# M0USG5 Uncharacterized protein, Hordeum vulgare

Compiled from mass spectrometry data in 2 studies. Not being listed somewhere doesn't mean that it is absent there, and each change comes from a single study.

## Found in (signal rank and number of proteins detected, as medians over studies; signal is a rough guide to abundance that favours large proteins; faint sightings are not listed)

  root tip	#600 of 3900 (1 study)
  root	#700 of 1900 (1 study)
  shoot	#850 of 1800 (1 study)